**FKBP62 Peptidyl-prolyl cis-trans isomerase FKBP62, Arabidopsis thaliana**

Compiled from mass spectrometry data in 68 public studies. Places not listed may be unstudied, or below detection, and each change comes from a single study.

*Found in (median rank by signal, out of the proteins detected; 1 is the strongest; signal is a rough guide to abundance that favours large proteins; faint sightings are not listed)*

cell suspension culture | rank 120 of 4800 (1 study)
mature pollen | rank 210 of 3700 (1 study)
cultured cells | rank 250 of 3500 (3 studies, 170 to 440)
leaf epidermis | rank 320 of 3700 (1 study)
root | rank 440 of 5700 (6 studies, 260 to 590)
seed | rank 480 of 4400 (2 studies, 310 to 650)
leaf epidermis (Arabidopsis thaliana with Fusarium graminearum) | rank 520 of 3600 (1 study)
dry seed | rank 610 of 2800 (1 study)
whole plant | rank 780 of 4500 (4 studies, 540 to 1500)
seedling | rank 800 of 3800 (19 studies, middle half 530 to 910)
rosette | rank 700 of 2500 (5 studies, 360 to 1800)
shoot | rank 980 of 4400 (5 studies, 900 to 1100)
leaf | rank 760 of 2600 (14 studies, middle half 500 to 940)
seedling (Arabidopsis thaliana with Actinacidiphila bryophytorum) | rank 850 of 2400 (1 study)
seedling (Arabidopsis thaliana with Actinacidiphila cocklensis) | rank 900 of 2400 (1 study)

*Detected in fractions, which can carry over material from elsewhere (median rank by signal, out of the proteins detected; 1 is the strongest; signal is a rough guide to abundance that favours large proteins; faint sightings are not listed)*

cell suspension culture, soluble fraction | rank 290 of 6000 (1 study)
seedling, heat-stable proteome | rank 180 of 650 (1 study)
cotyledon, soluble fraction | rank 340 of 1800 (1 study)
chloroplasts | rank 510 of 3700 (1 study)
leaf, membranes | rank 620 of 2600 (1 study)
seed, polysomes | rank 920 of 5300 (1 study)
seed, monosomes | rank 1100 of 6300 (1 study)
hypocotyl, cytosol | rank 770 of 2900 (1 study)

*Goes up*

amiNAA10 knockdown vs wild type [leaves of Arabidopsis thaliana]: 1.8× (n=3)
pNHP1 line vs wild type [leaves of 28-day-old Arabidopsis thaliana plants]: 2.5× (n=3)
pNHP2 line vs wild type [leaves of 28-day-old Arabidopsis thaliana plants]: 2.6× (n=3)
heat stress (42 °C, 2 h) vs untreated [leaves of 4-week-old Arabidopsis thaliana Col-0 plants]: 2.3× (n=3)
Cvi-0 vs Col-0, imbibed seeds, monosomal fraction [seeds of Arabidopsis thaliana accession Cvi-0 vs seeds of Arabidopsis thaliana accession Col-0]: 2.2× (n=3)
Cvi-0 vs Col-0, imbibed seeds, polysomal fraction [seeds of Arabidopsis thaliana accession Cvi-0 vs seeds of Arabidopsis thaliana accession Col-0]: 2.6× (n=3)
gun1-101 clpc1 double mutant (20 days) vs wild type (11 days) [seedlings of Arabidopsis thaliana Col-0]: 2× (n=3)

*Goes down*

imbibed (48 h) vs freshly harvested seeds, polysomal fraction [seeds of Arabidopsis thaliana accession Col-0]: 2.5× (n=3)
rof1 rof2 double mutant vs wild type, both at 22 °C [rof1 rof2 double mutant Arabidopsis thaliana seedlings vs wild-type Arabidopsis thaliana seedlings]: quantified only in WT control (n=3)
rof1 mutant vs wild type, both after heat acclimation at 37 °C [rof1 mutant Arabidopsis thaliana seedlings vs wild-type Arabidopsis thaliana seedlings]: 65× (n=3)
rof1 rof2 double mutant vs wild type, both after heat acclimation at 37 °C [rof1 rof2 double mutant Arabidopsis thaliana seedlings vs wild-type Arabidopsis thaliana seedlings]: 32× (n=3)

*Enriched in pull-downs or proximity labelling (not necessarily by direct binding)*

FAMA-TurboID-Venus vs nuclear TurboID-YFP-NLS, both with 50 µM biotin for 3 h [streptavidin pull-downs from 5-day-old Arabidopsis thaliana seedlings]: 4.4× (n=3)

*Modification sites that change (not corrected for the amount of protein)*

K34 ubiquitination (K-ε-GG) (Q38931): dexamethasone (10 µM, 6 h, VND7 induction) vs mock, in VND7-VP16-GR line [10-day-old Arabidopsis thaliana seedlings]: 1.8× lower (n=4)